## Extracellular matrix-enriched proteome of healthy human fallopian tube

Fresh, healthy fallopian tube tissue from surgical patients was enriched for extracellular matrix by sequential extraction. Soluble cytosolic, nuclear, membrane and cytoskeletal proteins were removed first, leaving an insoluble, matrix-rich pellet that was digested and analysed by label-free mass spectrometry. The study sought matrix differences along the tube that might favour the early lesions from which high-grade serous ovarian cancer is thought to arise.

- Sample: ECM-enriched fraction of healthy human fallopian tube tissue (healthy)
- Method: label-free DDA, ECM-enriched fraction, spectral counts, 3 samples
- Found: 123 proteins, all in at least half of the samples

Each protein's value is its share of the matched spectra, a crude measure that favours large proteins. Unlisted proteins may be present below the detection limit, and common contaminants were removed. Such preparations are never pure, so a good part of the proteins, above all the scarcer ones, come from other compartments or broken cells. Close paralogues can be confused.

Collagen alpha-3(VI) chain (COL6A3) [P12111]: 10%, usual location: secreted and extracellular space; Myosin-11 (MYH11) [P35749]: 7.1%, usual location: melanosome; Fibrillin-1 (FBN1) [P35555]: 4.3%, usual location: secreted and extracellular space; Filamin-A (FLNA) [P21333]: 3.9%, usual location: cytoplasm and cell cortex; Actin, aortic smooth muscle (ACTA2) [P62736]: 3.7%, usual location: cytoplasm and cytoskeleton; Desmin (DES) [P17661]: 3.6%, usual location: cytoplasm and myofibril; Collagen alpha-1(I) chain (COL1A1) [P02452]: 3.3%, usual location: secreted and extracellular space; Collagen alpha-1(VI) chain (COL6A1) [P12109]: 2.4%, usual location: secreted and extracellular space; Basement membrane-specific heparan sulfate proteoglycan core protein (HSPG2) [P98160]: 2.3%, usual location: secreted and extracellular space; Histone H2A type 1-B/E (H2AC4) [P04908]: 2.1%, usual location: nucleus and chromosome; Vimentin (VIM) [P08670]: 2%, usual location: cytoplasm and cytoskeleton; Collagen alpha-2(I) chain (COL1A2) [P08123]: 2%, usual location: secreted and extracellular space; Periostin (POSTN) [Q15063]: 1.9%, usual location: Golgi and secreted; Collagen alpha-2(VI) chain (COL6A2) [P12110]: 1.9%, usual location: secreted and extracellular space; Laminin subunit beta-2 (LAMB2) [P55268]: 1.9%, usual location: secreted and extracellular space; Actin, cytoplasmic 1 (ACTB) [P60709]: 1.8%, usual location: cytoplasm and cytoskeleton; Decorin (DCN) [P07585]: 1.8%, usual location: secreted and extracellular space; Lumican (LUM) [P51884]: 1.7%, usual location: secreted and extracellular space; Talin-1 (TLN1) [Q9Y490]: 1.7%, usual location: cell projection and ruffle membrane; Myosin-9 (MYH9) [P35579]: 1.6%, usual location: cytoplasm and cytoskeleton; Mimecan (OGN) [P20774]: 1.5%, usual location: secreted and extracellular space; Histone H4 (H4C1) [P62805]: 1.5%, usual location: nucleus and chromosome.
Protein-glutamine gamma-glutamyltransferase 2 (TGM2) [P21980]: 1.4%, usual location: cytoplasm and cytosol; Laminin subunit gamma-1 (LAMC1) [P11047]: 1.4%, usual location: secreted and extracellular space; Fibronectin (FN1) [P02751]: 1.1%, usual location: secreted and extracellular space; Prelamin-A/C (LMNA) [P02545]: 0.99%, usual location: nucleus and nucleoplasm; Histone H2B type 1-H (H2BC9) [Q93079]: 0.92%, usual location: nucleus and chromosome; Heat shock protein beta-1 (HSPB1) [P04792]: 0.81%, usual location: cytoplasm and nucleus; Tubulin beta chain (TUBB) [P07437]: 0.81%, usual location: cytoplasm and cytoskeleton; Transforming growth factor-beta-induced protein ig-h3 (TGFBI) [Q15582]: 0.8%, usual location: secreted and extracellular space; Collagen alpha-1(XIV) chain (COL14A1) [Q05707]: 0.79%, usual location: secreted and extracellular space; Galectin-1 (LGALS1) [P09382]: 0.75%, usual location: secreted and extracellular space; Laminin subunit alpha-5 (LAMA5) [O15230]: 0.72%, usual location: secreted and extracellular space; Myosin light polypeptide 6 (MYL6) [P60660]: 0.71%; EMILIN-1 (EMILIN1) [Q9Y6C2]: 0.68%, usual location: secreted and extracellular space; Vinculin (VCL) [P18206]: 0.67%, usual location: cell membrane and cell junction; Gelsolin (GSN) [P06396]: 0.66%, usual location: cytoplasm and cytoskeleton; Prolargin (PRELP) [P51888]: 0.65%, usual location: secreted and extracellular space; Biglycan (BGN) [P21810]: 0.6%, usual location: secreted and extracellular space; Collagen alpha-1(III) chain (COL3A1) [P02461]: 0.56%, usual location: secreted and extracellular space; Tubulin alpha-1B chain (TUBA1B) [P68363]: 0.52%, usual location: cytoplasm and cytoskeleton; Laminin subunit alpha-4 (LAMA4) [Q16363]: 0.52%, usual location: secreted and extracellular space; Fibrinogen beta chain (FGB) [P02675]: 0.51%, usual location: secreted; Alpha-actinin-1 (ACTN1) [P12814]: 0.5%, usual location: cytoplasm and cytoskeleton.
Asporin (ASPN) [Q9BXN1]: 0.49%, usual location: secreted and extracellular space; Albumin (ALB) [P02768]: 0.43%, usual location: secreted; Alpha-actinin-4 (ACTN4) [O43707]: 0.39%, detected in 2 of 3, usual location: nucleus and cytoplasm; Heat shock cognate 71 kDa protein (HSPA8) [P11142]: 0.39%, detected in 2 of 3, usual location: cytoplasm and melanosome; Fibrinogen alpha chain (FGA) [P02671]: 0.37%, detected in 2 of 3, usual location: secreted; Collagen alpha-1(XII) chain (COL12A1) [Q99715]: 0.33%, usual location: secreted and extracellular space; Nidogen-2 (NID2) [Q14112]: 0.3%, usual location: secreted and extracellular space; Fibrinogen gamma chain (FGG) [P02679]: 0.28%, usual location: secreted; Complement C4-A (C4A) [P0C0L4]: 0.27%, usual location: secreted and synapse; Mast cell carboxypeptidase A (CPA3) [P15088]: 0.27%, usual location: cytoplasmic vesicle and secretory vesicle; Immunoglobulin gamma-1 heavy chain (P0DOX5): 0.27%, usual location: secreted and cell membrane; Immunoglobulin kappa constant (IGKC) [P01834]: 0.26%, detected in 2 of 3, usual location: secreted and cell membrane; Laminin subunit beta-1 (LAMB1) [P07942]: 0.25%, usual location: secreted and extracellular space; Complement C3 (C3) [P01024]: 0.25%, detected in 2 of 3, usual location: secreted and cell surface; Filamin-C (FLNC) [Q14315]: 0.24%, detected in 2 of 3, usual location: cytoplasm and membrane; Histone H1.0 (H1-0) [P07305]: 0.23%, detected in 2 of 3, usual location: nucleus and chromosome; Myosin-10 (MYH10) [P35580]: 0.22%, detected in 2 of 3, usual location: cell projection and lamellipodium; Dermatopontin (DPT) [Q07507]: 0.21%, usual location: secreted and extracellular space; Unconventional myosin-Ic (MYO1C) [O00159]: 0.21%, usual location: cytoplasm and nucleus; Vitronectin (VTN) [P04004]: 0.2%, usual location: secreted and extracellular space; Transgelin (TAGLN) [Q01995]: 0.19%, usual location: cytoplasm; Collagen alpha-2(V) chain (COL5A2) [P05997]: 0.19%, usual location: secreted and extracellular space.
Non-selective voltage-gated ion channel VDAC1 (VDAC1) [P21796]: 0.19%, usual location: mitochondrion and cell membrane; Matrilin-2 (MATN2) [O00339]: 0.19%, usual location: secreted; Tubulin beta-4B chain (TUBB4B) [P68371]: 0.19%, usual location: cytoplasm and cytoskeleton; Plectin (PLEC) [Q15149]: 0.18%, detected in 2 of 3, usual location: cytoplasm and cytoskeleton; ATP synthase F(1) complex subunit beta, mitochondrial (ATP5F1B) [P06576]: 0.18%, detected in 2 of 3, usual location: mitochondrion; Immunoglobulin heavy constant alpha 1 (IGHA1) [P01876]: 0.18%, detected in 2 of 3, usual location: secreted and cell membrane; Stomatin (STOM) [P27105]: 0.17%, usual location: cell membrane and cytoplasm; Elongation factor 1-alpha 1 (EEF1A1) [P68104]: 0.16%, detected in 2 of 3, usual location: cytoplasm and nucleus; Hemoglobin subunit beta (HBB) [P68871]: 0.16%; Myosin regulatory light polypeptide 9 (MYL9) [P24844]: 0.16%, usual location: cytoplasm and cytoskeleton; Lamin-B2 (LMNB2) [Q03252]: 0.16%, usual location: nucleus; Elongation factor Tu, mitochondrial (TUFM) [P49411]: 0.16%, usual location: mitochondrion; Erlin-2 (ERLIN2) [O94905]: 0.16%, usual location: endoplasmic reticulum; Plasma membrane calcium-transporting ATPase 4 (ATP2B4) [P23634]: 0.16%, detected in 2 of 3, usual location: cell membrane and cell projection; Serum amyloid P-component (APCS) [P02743]: 0.16%, detected in 2 of 3, usual location: secreted; Leiomodin-1 (LMOD1) [P29536]: 0.16%, detected in 2 of 3, usual location: cytoplasm and myofibril; Glyceraldehyde-3-phosphate dehydrogenase (GAPDH) [P04406]: 0.16%, detected in 2 of 3, usual location: cytoplasm and cytosol; Histone H1.3 (H1-3) [P16402]: 0.16%, detected in 2 of 3, usual location: nucleus and chromosome; Annexin A2 (ANXA2) [P07355]: 0.16%, detected in 2 of 3, usual location: secreted and extracellular space; Programmed cell death 6-interacting protein (PDCD6IP) [Q8WUM4]: 0.14%, detected in 2 of 3, usual location: cytoplasm and cytosol; Neutrophil defensin 3 (DEFA3) [P59666]: 0.14%, detected in 2 of 3, usual location: secreted; CD81 antigen (CD81) [P60033]: 0.14%, usual location: cell membrane and basolateral cell membrane.
Integrin beta-1 (ITGB1) [P05556]: 0.14%, usual location: cell membrane and cell projection; Complement component C9 (C9) [P02748]: 0.14%, usual location: secreted and target cell membrane; ATP synthase F(1) complex subunit alpha, mitochondrial (ATP5F1A) [P25705]: 0.13%, detected in 2 of 3, usual location: mitochondrion and cell membrane; Nidogen-1 (NID1) [P14543]: 0.13%, usual location: secreted and extracellular space; Prohibitin 1 (PHB1) [P35232]: 0.13%, usual location: mitochondrion and nucleus; Elastin (ELN) [P15502]: 0.13%, detected in 2 of 3, usual location: secreted and extracellular space; Collagen alpha-2(IV) chain (COL4A2) [P08572]: 0.13%, detected in 2 of 3, usual location: secreted and extracellular space; Immunoglobulin lambda constant 2 (IGLC2) [P0DOY2]: 0.13%, detected in 2 of 3, usual location: secreted and cell membrane; Immunoglobulin heavy constant gamma 2 (IGHG2) [P01859]: 0.13%, detected in 2 of 3, usual location: secreted and cell membrane; Laminin subunit alpha-2 (LAMA2) [P24043]: 0.11%, detected in 2 of 3, usual location: secreted and extracellular space; Aldehyde dehydrogenase X, mitochondrial (ALDH1B1) [P30837]: 0.11%, detected in 2 of 3, usual location: mitochondrion; Collagen alpha-1(IV) chain (COL4A1) [P02462]: 0.11%, usual location: secreted and extracellular space; 5'-nucleotidase (NT5E) [P21589]: 0.11%, usual location: cell membrane; Tropomyosin beta chain (TPM2) [P07951]: 0.11%, detected in 2 of 3, usual location: cytoplasm and cytoskeleton; Scaffold protein ILK (ILK) [Q13418]: 0.11%, detected in 2 of 3, usual location: cell junction and focal adhesion; Sarcoplasmic/endoplasmic reticulum calcium ATPase 2 (ATP2A2) [P16615]: 0.11%, detected in 2 of 3, usual location: endoplasmic reticulum and sarcoplasmic reticulum membrane; Protein AMBP (AMBP) [P02760]: 0.11%, detected in 2 of 3, usual location: secreted and endoplasmic reticulum; Dolichyl-diphosphooligosaccharide--protein glycosyltransferase subunit 2 (RPN2) [P04844]: 0.083%, detected in 2 of 3, usual location: endoplasmic reticulum; Annexin A1 (ANXA1) [P04083]: 0.083%, detected in 2 of 3, usual location: nucleus and cytoplasm; Clusterin (CLU) [P10909]: 0.083%, detected in 2 of 3, usual location: secreted and cytoplasm; Transmembrane protein 43 (TMEM43) [Q9BTV4]: 0.082%, detected in 2 of 3, usual location: endoplasmic reticulum and nucleus; Cytoplasmic dynein 1 heavy chain 1 (DYNC1H1) [Q14204]: 0.081%, usual location: cytoplasm and cytoskeleton.
Histone H3.1 (H3C1) [P68431]: 0.081%, usual location: nucleus and chromosome; Spectrin alpha chain, non-erythrocytic 1 (SPTAN1) [Q13813]: 0.08%, detected in 2 of 3, usual location: cytoplasm and cytoskeleton; Beta-2-glycoprotein 1 (APOH) [P02749]: 0.08%, detected in 2 of 3, usual location: secreted; Collagen alpha-1(XV) chain (COL15A1) [P39059]: 0.08%, detected in 2 of 3, usual location: secreted and extracellular space; Heat shock protein beta-6 (HSPB6) [O14558]: 0.08%, detected in 2 of 3, usual location: cytoplasm and nucleus; Smoothelin (SMTN) [P53814]: 0.079%, detected in 2 of 3, usual location: cytoplasm and cytoskeleton; Hemoglobin subunit alpha (HBA1) [P69905]: 0.079%, detected in 2 of 3; MICOS complex subunit MIC60 (IMMT) [Q16891]: 0.079%, detected in 2 of 3, usual location: mitochondrion; Large ribosomal subunit protein uL14 (RPL23) [P62829]: 0.079%, detected in 2 of 3, usual location: cytoplasm; Alpha-1-antitrypsin (SERPINA1) [P01009]: 0.079%, detected in 2 of 3, usual location: secreted and endoplasmic reticulum; Calponin-1 (CNN1) [P51911]: 0.079%, detected in 2 of 3; Sodium/potassium-transporting ATPase subunit alpha-1 (ATP1A1) [P05023]: 0.079%, detected in 2 of 3, usual location: cell membrane and basolateral cell membrane; Tensin-1 (TNS1) [Q9HBL0]: 0.079%, detected in 2 of 3, usual location: cell surface and cell junction.

Collagen VI chains, fibrillin-1, type I collagen, the basement-membrane proteoglycan perlecan and laminins dominate the list. Smooth muscle myosin (MYH11), desmin and smooth muscle actin rank high, consistent with the muscular wall of the tube. The enrichment is partial: histones, lamin and cytoskeletal proteins remain, and fibrinogen, albumin and haemoglobin show that blood was retained in the tissue.